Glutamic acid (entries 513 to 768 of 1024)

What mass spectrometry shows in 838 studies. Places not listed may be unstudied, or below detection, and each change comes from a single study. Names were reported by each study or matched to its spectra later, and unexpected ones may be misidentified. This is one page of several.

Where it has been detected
fetal heart (Mus musculus); 1 study
HY19636 cells (Mus musculus); 1 study
MEL cells (Mus musculus); 1 study
erythroid progenitor cells (Mus musculus); 1 study
brainstem (Mus musculus); 1 study
embryonic liver (Mus musculus); 1 study
embryonic cerebrospinal fluid (Mus musculus); 1 study
colon mucosa (Mus musculus); 1 study
extraocular muscle (Mus musculus); 1 study
CAR-T cells (Mus musculus); 1 study
CD8 CAR-T cells (Mus musculus); 1 study
bladder (Mus musculus); 1 study
pancreas (Mus musculus); 1 study
tongue (Mus musculus); 1 study
stomach contents (Mus musculus); 1 study
proximal small intestine contents (Mus musculus); 1 study
mid small intestine contents (Mus musculus); 1 study
distal small intestine contents (Mus musculus); 1 study
amygdala (Mus musculus); 1 study
feces (Mus musculus with Limosilactobacillus reuteri); 1 study
bronchoalveolar lavage fluid (Mus musculus); 1 study
articular chondrocytes (Mus musculus); 1 study
bone marrow-derived macrophages (Mus musculus with Escherichia coli); 1 study
Pfa1 cells (Mus musculus); 1 study
extensor digitorum longus muscle (Mus musculus); 1 study
lung tumor-derived cell lines (Mus musculus); 1 study
MPNST cell lines (Mus musculus); 1 study
3T3-L1 cells (Mus musculus); 1 study
HY15549 cells (Mus musculus); 1 study
astrocytes (Mus musculus); 1 study
portal vein plasma (Mus musculus); 1 study
small cell lung cancer cells (Mus musculus); 1 study
splenic Tfh cells (Mus musculus); 1 study
large intestine lumen (Mus sp.); 1 study
multiple tissues (Musa balbisiana); 1 study
cultured cells (Navicula pelliculosa); 1 study
cultured cells (Navicula perminuta); 1 study
leaf (Nicotiana benthamiana); 1 study
leaf (Nicotiana tabacum); 1 study
leaf (Nicotiana tabacum with Cucumber mosaic virus); 1 study
cultured cells (Nitzschia lecointei); 1 study
several tissues (Nyssa sinensis); 1 study
edible part (Ocimum basilicum); 1 study
head (Oncorhynchus mykiss); 1 study
blood serum (Oncorhynchus mykiss); 1 study
skeletal muscle (Oryctolagus cuniculus); 1 study
caryopsis (Oryza sativa); 1 study
grain (Oryza sativa); 1 study
mixed tissues (Oryza sativa); 1 study
whole plant (Oryza sativa); 1 study
flag leaf (Oryza sativa); 1 study
endothelial cells (Ovis aries); 1 study
rumen fluid (Ovis aries); 1 study
leaf (Panicum maximum); 1 study
coral (Pavona decussata); 1 study
plant tissue (Persicaria chinensis); 1 study
fruit (Phoenix dactylifera); 1 study
leaf (Piper methysticum); 1 study
stem (Piper methysticum); 1 study
red blood cells (Plasmodium falciparum with Homo sapiens); 1 study
infected red blood cells (Plasmodium falciparum); 1 study
plant tissue (Platycodon grandiflorus); 1 study
plant tissue (Pleuropterus multiflorus); 1 study
leaf (Populus tremula x Populus tremuloides); 1 study
cultured cells (Porphyromonas gingivalis); 1 study
cultured cells (Prochlorococcus marinus); 1 study
cultured cells (Prochlorococcus marinus with Prochlorococcus phage P-SSP7); 1 study
plant tissue (Prunus persica); 1 study
cultured cells (Pseudo-nitzschia multistriata); 1 study
several tissues (Pterocarpus macrocarpus); 1 study
several tissues (Punica granatum); 1 study
plant tissue (Quercus aliena); 1 study
acorn (Quercus ilex); 1 study
leaf (Quercus ilex); 1 study
root (Quercus ilex); 1 study
several tissues (Raphanus sativus); 1 study
cecal contents (Rattus norvegicus); 1 study
duodenum (Rattus norvegicus); 1 study
ileum (Rattus norvegicus); 1 study
placenta (Rattus norvegicus); 1 study
kidney cortex (Rattus norvegicus); 1 study
kidney outer medulla (Rattus norvegicus); 1 study
amniotic fluid (Rattus norvegicus); 1 study
retina (Rattus norvegicus); 1 study
renal medulla (Rattus norvegicus); 1 study
H9c2 cells (Rattus norvegicus); 1 study
esophageal epithelium (Rattus norvegicus); 1 study
gastrocnemius muscle (Rattus norvegicus); 1 study
kidney (Rattus norvegicus); 1 study
brown adipose tissue (Rattus norvegicus); 1 study
white adipose tissue (Rattus norvegicus); 1 study
cortex (Rattus norvegicus); 1 study
hypothalamus (Rattus norvegicus); 1 study
skeletal muscle (vastus lateralis) (Rattus norvegicus); 1 study
adrenal gland (Rattus norvegicus); 1 study
colon (Rattus norvegicus); 1 study
spleen (Rattus norvegicus); 1 study
ovary (Rattus norvegicus); 1 study
small intestine (Rattus norvegicus); 1 study
vena cava (Rattus norvegicus); 1 study
cerebrospinal fluid (Rattus norvegicus); 1 study
cerebral cortex (Rattus norvegicus); 1 study
right atrium (Rattus norvegicus); 1 study
mesenchymal stem cells (Rattus norvegicus); 1 study
INS-1 832/13 cells (Rattus norvegicus); 1 study
feces (Rhinoceros unicornis); 1 study
plant tissue (Rostellularia procumbens); 1 study
cultured cells (Ruegeria pomeroyi); 1 study
mixed tissues (Sagittaria trifolia); 1 study
cultured cells (Salmonella enterica subsp. enterica serovar Typhimurium); 1 study
plant tissue (Schisandra chinensis); 1 study
adult female worms (Schistosoma mansoni); 1 study
cultured cells (Schizosaccharomyces pombe); 1 study
plant tissue (Selaginella moellendorffii); 1 study
cultured cells (Sinorhizobium meliloti); 1 study
leaf (Sisymbrium officinale); 1 study
ovary (Solanum lycopersicum); 1 study
ketchup (Solanum lycopersicum); 1 study
tomato (Solanum lycopersicum); 1 study
seed (Solanum lycopersicum with Solanum pimpinellifolium); 1 study
edible part (Solanum lycopersicum); 1 study
fruit (Solanum lycopersicum); 1 study
tuber skin (Solanum tuberosum with Colletotrichum coccodes); 1 study
edible part (Solanum tuberosum); 1 study
blood plasma (Sorex araneus); 1 study
edible part (Spinacia oleracea); 1 study
midgut contents (Spodoptera frugiperda); 1 study
plant tissue (Stemona japonica); 1 study
cultured cells (Streptococcus gordonii); 1 study
cultured cells (Streptococcus oralis); 1 study
cultured cells (Streptomyces pratensis); 1 study
cultured cells (Streptomyces scabies); 1 study
feces (Sus scrofa); 1 study
feces (Sus scrofa with Escherichia coli); 1 study
liver (Sus scrofa); 1 study
kidney perfusate (Sus scrofa); 1 study
urine (Sus scrofa); 1 study
cultured cells (Symbiodinium microadriaticum); 1 study
cultured cells (Synechococcus sp. PCC 7002); 1 study
cultured cells (Synechocystis sp. PCC 6803); 1 study
mixed tissues (Syzygium hancei); 1 study
blood plasma (Tamiasciurus hudsonicus); 1 study
mixed tissues (Taxus wallichiana); 1 study
root (Thesium chinense); 1 study
haustorium (Thesium chinense); 1 study
mixed tissues (Toxicodendron succedaneum); 1 study
cultured cells (Toxoplasma gondii); 1 study
tachyzoites (Toxoplasma gondii); 1 study
several tissues (Triticum aestivum); 1 study
flag leaf (Triticum aestivum); 1 study
cultured cells (Trypanosoma brucei brucei); 1 study
plant tissue (Vernicia fordii); 1 study
cultured cells (Vibrio cholerae); 1 study
seed (Vigna unguiculata); 1 study
wine (Vitis vinifera); 1 study
V1 blastomere of 8-cell embryo (Xenopus laevis); 1 study
tadpole (Xenopus tropicalis); 1 study
tail (Xenopus tropicalis); 1 study
whole tadpole (Xenopus tropicalis); 1 study
several tissues (Zea mays); 1 study
leaf (Zea mays with Cochliobolus heterostrophus); 1 study
shoot (Zea mays); 1 study
edible part (Zea mays); 1 study
gut (microbial community with Mus musculus); 1 study
small intestine contents (microbial community with Mus musculus); 1 study
cecal contents (microbial community with Mus musculus); 1 study
wood surface biofilm (microbial community); 1 study
feces (microbial community); 1 study
environmental samples (microbial community); 1 study
sewage sludge (microbial community); 1 study
feces (microbial community with Canis lupus); 1 study
feces (microbial community with Capra hircus); 1 study
feces (microbial community with Ceratotherium simum); 1 study
feces (microbial community with Equus quagga); 1 study
feces (microbial community with Felis chaus); 1 study
feces (microbial community with Felis margarita); 1 study
feces (microbial community with Gorilla gorilla); 1 study
feces (microbial community with Hyaena hyaena); 1 study
feces (microbial community with Hylobates lar); 1 study
feces (microbial community with Loxodonta africana); 1 study
feces (microbial community with Mandrillus sphinx); 1 study
feces (microbial community with Nasua nasua); 1 study
feces (microbial community with Ovis aries); 1 study
feces (microbial community with Pan troglodytes); 1 study
feces (microbial community with Panthera leo); 1 study
feces (microbial community with Panthera pardus); 1 study
feces (microbial community with Panthera tigris); 1 study
feces (microbial community with Ursus arctos); 1 study
feces (microbial community with Ursus thibetanus); 1 study
feces (microbial community with Varecia variegata); 1 study
cereal vinegar sediment (microbial community); 1 study
built environment surfaces (microbial community); 1 study
stromatolite mat (microbial community); 1 study
dental plaque (microbial community with Homo sapiens); 1 study
cecal microbiota (microbial community); 1 study
open ocean surface seawater (microbial community); 1 study
feces (microbial community with Canis lupus familiaris); 1 study
lake water (microbial community); 1 study
open ocean seawater (microbial community); 1 study
coastal seawater (microbial community); 1 study
cultured cells (microbial community); 1 study
deep chlorophyll maximum (microbial community); 1 study
lake water column (microbial community); 1 study
oceanic water column (microbial community); 1 study
cultured cells (fungal symbiont); 1 study

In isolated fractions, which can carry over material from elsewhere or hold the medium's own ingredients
culture medium (Homo sapiens); 3 studies
culture medium (Mus musculus); 3 studies
cultured cells, culture medium (Escherichia coli); 2 studies
HL-1 cells, culture medium (Mus musculus); 2 studies
cultured cells, culture medium (Acinetobacter johnsonii); 1 study
cultured cells, culture medium (Acinetobacter radioresistens); 1 study
cultured cells, culture medium (Acutalibacter muris); 1 study
cultured cells, culture medium (Akkermansia muciniphila); 1 study
egg, polar extract (Apis mellifera); 1 study
leaf, apoplastic fluid (Arabidopsis thaliana); 1 study
root exudate (Avena barbata); 1 study
cultured cells, culture medium (Bacteroides caecimuris); 1 study
cultured cells, culture medium (Bifidobacterium animalis); 1 study
cultured cells, culture medium (Blautia coccoides); 1 study
cultured cells, culture medium (Clostridium innocuum); 1 study
cultured cells, culture medium (Cobetia sp.); 1 study
cultured cells, culture medium (Eggerthella lenta); 1 study
cultured cells, culture medium (Enterocloster clostridioformis); 1 study
cultured cells, culture medium (Enterococcus faecalis); 1 study
cultured cells, ethyl acetate extract of culture broth (Escherichia coli); 1 study
cultured cells, culture medium (Flavonifractor plautii); 1 study
LNCaP cells, culture medium (Homo sapiens); 1 study
breast milk, fat fraction (Homo sapiens); 1 study
breast milk, skim fraction (Homo sapiens); 1 study
DIPG cells, culture medium (Homo sapiens); 1 study
endometrial mesenchymal stem cells, culture medium (Homo sapiens); 1 study
HT-29 cells, culture medium (Homo sapiens); 1 study
cardiac fibroblasts, culture medium (Homo sapiens); 1 study
BT-474 cells, culture medium (Homo sapiens); 1 study
CAR-T cells, culture medium (Homo sapiens); 1 study
erythrocyte culture medium, culture medium (Homo sapiens); 1 study
erythrocyte culture medium, culture medium (Homo sapiens with Babesia divergens); 1 study
lymphoblastoid cell lines, culture medium (Homo sapiens); 1 study
cultured cells, culture medium (Limosilactobacillus reuteri); 1 study
cultured cells, culture medium (Muribaculum intestinale); 1 study
C2C12 myotubes, culture medium (Mus musculus); 1 study
cortical astrocytes, culture medium (Mus musculus); 1 study
heart interstitial fluid, interstitial fluid (Mus musculus); 1 study
kidney interstitial fluid, interstitial fluid (Mus musculus); 1 study
liver interstitial fluid, interstitial fluid (Mus musculus); 1 study
lung interstitial fluid, interstitial fluid (Mus musculus); 1 study
mesenchymal stem cells, cytosol (Mus musculus); 1 study
mesenchymal stem cells, mitochondria (Mus musculus); 1 study
cultured cells, culture medium (Streptococcus mutans); 1 study
HEC-1-A cells, culture medium (Streptococcus pyogenes with Homo sapiens); 1 study
cultured cells, culture medium (Turicimonas muris); 1 study
cultured cells, culture medium (Veillonella parvula); 1 study
culture medium (microbial community with Mus musculus); 1 study
surface seawater, particulate matter (microbial community); 1 study
reactor water, culture medium (microbial community); 1 study

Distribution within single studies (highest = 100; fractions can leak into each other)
Canis lupus familiaris: duodenum 100, ileum 87, colon 15, rectum 10